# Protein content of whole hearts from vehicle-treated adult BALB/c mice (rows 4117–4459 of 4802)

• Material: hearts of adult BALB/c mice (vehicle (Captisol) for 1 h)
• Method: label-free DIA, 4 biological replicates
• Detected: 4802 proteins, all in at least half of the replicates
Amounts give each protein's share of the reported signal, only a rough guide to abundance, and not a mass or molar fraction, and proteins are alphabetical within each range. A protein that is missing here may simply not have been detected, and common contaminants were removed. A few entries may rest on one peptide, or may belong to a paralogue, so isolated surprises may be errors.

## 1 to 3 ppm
Gene	Name
3000002C10Rik	glyceraldehyde-3-phosphate dehydrogenase (phosphorylating)
Abca9	ATP-binding cassette sub-family A member 9
Abcd4	Lysosomal cobalamin transporter ABCD4
Abcg2	Broad substrate specificity ATP-binding cassette transporter ABCG2
Actr3b	Actin-related protein 3B
Adgre5	Adhesion G protein-coupled receptor E5
Adgrf5	Adhesion G protein-coupled receptor F5
Agfg2	Arf-GAP domain and FG repeat-containing protein 2
Agpat1	1-acyl-sn-glycerol-3-phosphate acyltransferase alpha
Agtpbp1	Cytosolic carboxypeptidase 1
Akap8l	A-kinase anchor protein 8-like
Alcam	CD166 antigen
Aldh16a1	Aldehyde dehydrogenase family 16 member A1
Alkbh3	Alpha-ketoglutarate-dependent dioxygenase alkB homolog 3
Alox5ap	Arachidonate 5-lipoxygenase-activating protein
Anapc4	Anaphase-promoting complex subunit 4
Angptl2	Angiopoietin-related protein 2
Ankrd40	Ankyrin repeat domain-containing protein 40
Aqp7	Aquaporin-7
Arap1	Arf-GAP with Rho-GAP domain, ANK repeat and PH domain-containing protein 1
Arap3	Arf-GAP with Rho-GAP domain, ANK repeat and PH domain-containing protein 3
Arfrp1	ADP-ribosylation factor-related protein 1
Arhgef17	Rho guanine nucleotide exchange factor 17
Arhgef6	Rho guanine nucleotide exchange factor 6
Arl2	ADP-ribosylation factor-like protein 2
Arln	Sarcoplasmic/endoplasmic reticulum calcium ATPase regulator ARLN
Armh4	Armadillo-like helical domain-containing protein 4
Atg5	Autophagy protein 5
Atp2c1	Calcium-transporting ATPase type 2C member 1
Atp6ap1	V-type proton ATPase subunit S1
Atpsckmt	ATP synthase subunit C lysine N-methyltransferase
Atrx	Transcriptional regulator ATRX
Babam2	BRISC and BRCA1-A complex member 2
Bag1	BAG family molecular chaperone regulator 1
Baz1b	Tyrosine-protein kinase BAZ1B
Bcap29	B-cell receptor-associated protein 29
Birc2	Baculoviral IAP repeat-containing protein 2
Bloc1s1	Biogenesis of lysosome-related organelles complex 1 subunit 1
Borcs6	BLOC-1-related complex subunit 6
Brms1	Breast cancer metastasis-suppressor 1 homolog
C7SF18	Ly49C
C8a	Complement component C8 alpha chain
Camp	Cathelicidin antimicrobial peptide
Cbr3	Carbonyl reductase [NADPH] 3
Ccpg1	Cell cycle progression protein 1
Cd163	Scavenger receptor cysteine-rich type 1 protein M130
Cdc37l1	Hsp90 co-chaperone Cdc37-like 1
Cep68	Centrosomal protein of 68 kDa
Chac2	Putative glutathione-specific gamma-glutamylcyclotransferase 2
Chchd5	Coiled-coil-helix-coiled-coil-helix domain-containing protein 5
Chid1	Chitinase domain-containing protein 1
Chmp2b	Charged multivesicular body protein 2b
Ciao1	Probable cytosolic iron-sulfur protein assembly protein CIAO1
Clec2d	C-type lectin domain family 2 member D
Cmtm7	CKLF-like MARVEL transmembrane domain-containing protein 7
Cnot3	CCR4-NOT transcription complex subunit 3
Cnot9	CCR4-NOT transcription complex subunit 9
Cnp	2',3'-cyclic-nucleotide 3'-phosphodiesterase
Cnpy3	Protein canopy homolog 3
Coa5	Cytochrome c oxidase assembly factor 5
Commd7	COMM domain-containing protein 7
Cops7b	COP9 signalosome complex subunit 7b
Copz2	Coatomer subunit zeta-2
Coq8b	Atypical kinase COQ8B, mitochondrial
Cpn1	Carboxypeptidase N catalytic chain
Cradd	Death domain-containing protein CRADD
Csad	Cysteine sulfinic acid decarboxylase
Ctcf	Transcriptional repressor CTCF
Ctsl	Procathepsin L
Cuedc1	CUE domain-containing protein 1
Cuedc2	CUE domain-containing protein 2
Cyb5d2	Neuferricin
Cyfip1	Cytoplasmic FMR1-interacting protein 1
Cyp2b19	Cytochrome P450 2B19
Dapk3	Death-associated protein kinase 3
Dera	Deoxyribose-phosphate aldolase
Dhps	Deoxyhypusine synthase
Dhrsx	Polyprenol dehydrogenase
Dicer1	Endoribonuclease Dicer
Dido1	Death-inducer obliterator 1
Dnajb12	DnaJ homolog subfamily B member 12
Dolpp1	Dolichyldiphosphatase 1
Dpp7	Dipeptidyl peptidase 2
Dynlt1	Dynein light chain Tctex-type 1
Dynlt3	Dynein light chain Tctex-type 3
Eef1akmt1	EEF1A lysine methyltransferase 1
Eef1e1	Eukaryotic translation elongation factor 1 epsilon-1
Efl1	Elongation factor-like GTPase 1
Efnb1	Ephrin-B1
Eif2d	Eukaryotic translation initiation factor 2D
Epha4	Ephrin type-A receptor 4
Ephb3	Ephrin type-B receptor 3
Epn3	Epsin-3
Ergic2	Endoplasmic reticulum-Golgi intermediate compartment protein 2
Ergic3	Endoplasmic reticulum-Golgi intermediate compartment protein 3
Exosc3	Exosome complex component RRP40
F6ZGI7	
Fam185a	Protein FAM185A
Fam98b	Protein FAM98B
Fcgrt	IgG receptor FcRn large subunit p51
Fem1aa	Protein fem-1 homolog A-A
Fgd4	FYVE, RhoGEF and PH domain-containing protein 4
Fgf2	Fibroblast growth factor 2
Fggy	FGGY carbohydrate kinase domain-containing protein
Fip1l1	Pre-mRNA 3'-end-processing factor FIP1
Fmnl3	Formin-like protein 3
Foxk1	Forkhead box protein K1
Ganc	MFLJ00088 protein
Gbp3	Guanylate-binding protein 3
Gga3	ADP-ribosylation factor-binding protein GGA3
Ggt5	Glutathione hydrolase 5 proenzyme
Glb1	Beta-galactosidase
Gm49486	Galectin
Gmds	GDP-mannose 4,6 dehydratase
Gng11	Guanine nucleotide-binding protein G(I)/G(S)/G(O) subunit gamma-11
Gng2	Guanine nucleotide-binding protein G(I)/G(S)/G(O) subunit gamma-2
Golga2	Golgin subfamily A member 2
Gpc6	Glypican-6
Gpld1	Phosphatidylinositol-glycan-specific phospholipase D
Gpr107	Protein GPR107
Gramd4	GRAM domain-containing protein 4
Grk2	Beta-adrenergic receptor kinase 1
Gsdma2	Gasdermin-A2
Gsn	Gelsolin
Gspt2	Eukaryotic peptide chain release factor GTP-binding subunit ERF3B
Gtf2f1	General transcription factor IIF subunit 1
Gtpbp8	GTP-binding protein 8
Hacl1	2-hydroxyacyl-CoA lyase 1
Hbb-bh1	Hemoglobin subunit beta-H1
Hdac1	Histone deacetylase 1
Hdgfl2	Hepatoma-derived growth factor-related protein 2
Hectd4	HECT domain E3 ubiquitin protein ligase 4
Hikeshi	Protein Hikeshi
Hsd11b1	11-beta-hydroxysteroid dehydrogenase 1
Icam1	Intercellular adhesion molecule 1
Idi1	Isopentenyl-diphosphate Delta-isomerase 1
Igf1r	Insulin-like growth factor 1 receptor
Ikbkg	NF-kappa-B essential modulator
Inpp1	Inositol polyphosphate 1-phosphatase
Inpp4a	Inositol polyphosphate-4-phosphatase type I A
Iqcj-Schip1	IQCJ-SCHIP1 readthrough transcript protein
Irak1	Interleukin-1 receptor-associated kinase 1
Jmy	Junction-mediating and -regulatory protein
Kct2	Keratinocyte-associated transmembrane protein 2
Kctd12b	Potassium channel tetramerisation domain containing 12b
Kdelr1	ER lumen protein-retaining receptor 1
Kif2a	Kinesin-like protein KIF2A
Kifbp	KIF-binding protein
Lgals3bp	Galectin-3-binding protein
Lgals8	Galectin-8
Lipt2	Octanoyl-[acyl-carrier-protein]:protein N-octanoyltransferase LIPT2, mitochondrial
Lmod1	Leiomodin-1
Lrch3	DISP complex protein LRCH3
Lrrc40	Leucine-rich repeat-containing protein 40
Lrrfip1	Leucine rich repeat (in FLII) interacting protein 1
Lyve1	Lymphatic vessel endothelial hyaluronic acid receptor 1
Map1s	Microtubule-associated protein 1S
Mettl15	12S rRNA N(4)-cytidine methyltransferase METTL15
Mfap1a	Microfibrillar-associated protein 1A
Mfsd10	Major facilitator superfamily domain-containing protein 10
Mfsd3	Major facilitator superfamily domain-containing protein 3
Minpp1	Multiple inositol polyphosphate phosphatase 1
Mmp2	72 kDa type IV collagenase
Morc3	MORC family CW-type zinc finger protein 3
Morf4l1	Mortality factor 4-like protein 1
Mpped2	Metallophosphoesterase MPPED2
Mri1	Methylthioribose-1-phosphate isomerase
Mrps18a	Large ribosomal subunit protein mL66
Mrs2	Magnesium transporter MRS2 homolog, mitochondrial
mt-Co3	Cytochrome c oxidase subunit 3
Mthfsl	5-formyltetrahydrofolate cyclo-ligase
Mtmr2	Phosphatidylinositol-3,5-bisphosphate 3-phosphatase MTMR2
Mtrfr	Mitochondrial translation release factor in rescue
Myct1	Myc target protein 1
Myh4	Myosin-4
Myo1e	Unconventional myosin-Ie
Napepld	N-acyl-phosphatidylethanolamine-hydrolyzing phospholipase D
Nasp	Nuclear autoantigenic sperm protein
Ncald	Neurocalcin-delta
Nckipsd	NCK-interacting protein with SH3 domain
Ndufaf8	NADH dehydrogenase [ubiquinone] 1 alpha subcomplex assembly factor 8
Necap2	Adaptin ear-binding coat-associated protein 2
Nhp2	H/ACA ribonucleoprotein complex subunit 2
Ninj1	Ninjurin-1
Nkiras2	NF-kappa-B inhibitor-interacting Ras-like protein 2
Nomo1	BOS complex subunit NOMO1
Nub1	NEDD8 ultimate buster 1
Nubp1	Cytosolic Fe-S cluster assembly factor NUBP1
Nudt16	U8 snoRNA-decapping enzyme
Nup43	Nucleoporin Nup43
Nup58	Nucleoporin p58/p45
Nup62	Nuclear pore glycoprotein p62
Nxn	Nucleoredoxin
Ociad2	OCIA domain-containing protein 2
Ogt	Ogt protein
Optn	Optineurin
Orai1	Calcium release-activated calcium channel protein 1
Ormdl3	ORM1-like protein 3
Oxr1	Oxidation resistance protein 1
Pabir1	P2R1A-PPP2R2A-interacting phosphatase regulator 1
Pank1	Pantothenate kinase 1
Parp9	Protein mono-ADP-ribosyltransferase PARP9
Pdzd2	PDZ domain-containing protein 2
Pex12	Peroxisome assembly protein 12
Pfas	Phosphoribosylformylglycinamidine synthase
Pfkfb1	6-phosphofructo-2-kinase/fructose-2,6-bisphosphatase 1
Pgap1	GPI inositol-deacylase
Pggt1b	Geranylgeranyl transferase type-1 subunit beta
Phf2	Lysine-specific demethylase PHF2
Phykpl	5-phosphohydroxy-L-lysine phospho-lyase
Pld3	5'-3' exonuclease PLD3
Plgrkt	Plasminogen receptor (KT)
Plxdc2	Plexin domain-containing protein 2
Pofut1	GDP-fucose protein O-fucosyltransferase 1
Poglut1	Protein O-glucosyltransferase 1
Polr2b	DNA-directed RNA polymerase II subunit RPB2
Polr2d	DNA-directed RNA polymerase II subunit RPB4
Polr2i	DNA-directed RNA polymerase II subunit RPB9
Polr2m	Polymerase (RNA) II (DNA directed) polypeptide M
Ppp1cc	Serine/threonine-protein phosphatase PP1-gamma catalytic subunit
Ppp1r14b	Protein phosphatase 1 regulatory subunit 14B
Ppp1r3d	Protein phosphatase 1 regulatory subunit
Ppp2r2d	Serine/threonine-protein phosphatase 2A 55 kDa regulatory subunit B delta isoform
Prelid3b	PRELI domain containing protein 3B
Prepl	Prolyl endopeptidase-like
Prkca	Protein kinase C
Prkd2	Serine/threonine-protein kinase D2
Prmt1	type I protein arginine methyltransferase
Psmb10	Proteasome subunit beta type-10
Psme3	Proteasome activator complex subunit 3
Psmg3	Proteasome assembly chaperone 3
Ptcd1	Pentatricopeptide repeat-containing protein 1, mitochondrial
Ptgs1	Prostaglandin G/H synthase 1
Pyroxd2	Pyridine nucleotide-disulfide oxidoreductase domain-containing protein 2
Qtrt2	Queuine tRNA-ribosyltransferase accessory subunit 2
Rab28	Ras-related protein Rab-28
Rab3b	Ras-related protein Rab-3B
Rab8b	Ras-related protein Rab-8B
Rabep2	Rab GTPase-binding effector protein 2
Ralgapa2	Ral GTPase-activating protein subunit alpha-2
Rangap1	Ran GTPase-activating protein 1
Rangrf	Ran guanine nucleotide release factor
Rasa1	Ras GTPase-activating protein 1
Rasa3	Ras GTPase-activating protein 3
Rbbp5	Retinoblastoma-binding protein 5
Rbm15	RNA-binding protein 15
Rbm25	RNA-binding protein 25
Rbm42	RNA-binding protein 42
Rcn2	Reticulocalbin-2
Reep1	Receptor expression-enhancing protein
Retsat	All-trans-retinol 13,14-reductase
Rhoc	Rho-related GTP-binding protein RhoC
Rnf14	E3 ubiquitin-protein ligase RNF14
Robo4	Roundabout homolog 4
Rpap3	RNA polymerase II-associated protein 3
Rspry1	RING finger and SPRY domain-containing protein 1
Rusf1	RUS family member 1
S100a8	Protein S100-A8
S1pr1	Sphingosine 1-phosphate receptor 1
Sap18b	Histone deacetylase complex subunit SAP18
Sdhaf3	Succinate dehydrogenase assembly factor 3, mitochondrial
Selenop	Selenoprotein P
Septin6	Septin-6
Serpinb1a	Leukocyte elastase inhibitor A
Sesn1	Sestrin-1
Sf3a3	Splicing factor 3A subunit 3
Sf3b5	Splicing factor 3B subunit 5
Sh2d4a	SH2 domain-containing protein 4A
Shc1	SHC-transforming protein 1
Slc26a6	Solute carrier family 26 member 6
Slc35b2	Adenosine 3'-phospho 5'-phosphosulfate transporter 1
Slc35f6	Solute carrier family 35 member F6
Slc39a14	Metal cation symporter ZIP14
Slc44a1	Choline transporter-like protein 1
Smap2	Stromal membrane-associated protein 2
Smarca5	SWI/SNF-related matrix-associated actin-dependent regulator of chromatin subfamily A member 5
Smtnl2	Smoothelin-like protein 2
Snap91	Clathrin coat assembly protein AP180
Sp100	Nuclear autoantigen Sp-100
Sparcl1	SPARC-like protein 1
Spg21	Maspardin
Sphk2	Sphingosine kinase 2
Spryd7	SPRY domain-containing protein 7
Srgap2	SLIT-ROBO Rho GTPase-activating protein 2
Srrm1	Serine/arginine repetitive matrix protein 1
Stard10	START domain-containing protein 10
Stmn1	Stathmin
Stradb	STE20-related kinase adapter protein beta
Sts	Steryl-sulfatase
Stx2	Syntaxin-2
Supt16h	FACT complex subunit SPT16
Tab2	TGF-beta-activated kinase 1 and MAP3K7-binding protein 2
Tatdn3	Putative deoxyribonuclease TATDN3
Tbc1d22a	TBC1 domain family member 22A
Tbxas1	Thromboxane-A synthase
Tcn2	Transcobalamin-2
Tcp11l1	T-complex protein 11-like protein 1
Tex2	Testis-expressed protein 2
Thap4	Peroxynitrite isomerase THAP4
Thoc1	THO complex subunit 1
Thoc5	THO complex subunit 5 homolog
Tkfc	Triokinase/FMN cyclase
Tmcc1	Transmembrane and coiled-coil domains protein 1
Tmem106b	Transmembrane protein 106B
Tmem41a	Transmembrane protein 41A
Tmem53	Transmembrane protein 53
Tnfaip8	Tumor necrosis factor alpha-induced protein 8
Tnfrsf21	Tumor necrosis factor receptor superfamily member 21
Tor1b	Torsin-1B
Tram1	Translocating chain-associated membrane protein 1
Treml1	Trem-like transcript 1 protein
Trmt112	Multifunctional methyltransferase subunit TRM112-like protein
Trmt2a	tRNA (uracil-5-)-methyltransferase homolog A
Txlna	Alpha-taxilin
Txndc9	Thioredoxin domain-containing protein 9
U2surp	U2 snRNP-associated SURP motif-containing protein
Ube2r2	Ubiquitin-conjugating enzyme E2 R2
Uevld	Ubiquitin-conjugating enzyme E2 variant 3
Upf2	Regulator of nonsense transcripts 2
Usp2	Ubiquitin carboxyl-terminal hydrolase 2
Usp30	Ubiquitin carboxyl-terminal hydrolase 30
Usp8	Ubiquitin carboxyl-terminal hydrolase 8
Utp14a	U3 small nucleolar RNA-associated protein 14 homolog A
V9GXK0	
Vcam1	Vascular cell adhesion protein 1
Vps37a	Vacuolar protein sorting-associated protein 37A
Vps37b	Vacuolar protein sorting-associated protein 37B
Wars2	Tryptophan--tRNA ligase, mitochondrial
Wdr74	WD repeat-containing protein 74
Wipi2	WD repeat domain phosphoinositide-interacting protein 2
Wls	Protein wntless homolog
Xrcc1	DNA repair protein XRCC1
Ybx2	Y box protein 2
Zbtb7a	Zinc finger and BTB domain-containing protein 7A
Zc2hc1a	Zinc finger C2HC domain-containing protein 1A
Zc3h7b	Zinc finger CCCH type containing 7B
Zdhhc5	Palmitoyltransferase ZDHHC5
Zfand1	AN1-type zinc finger protein 1
Znf428	Zinc finger protein 428
Znf512	Zinc finger protein 512
Znrd2	Protein ZNRD2
Zpr1	Zinc finger protein ZPR1
Zyg11b	Protein zyg-11 homolog B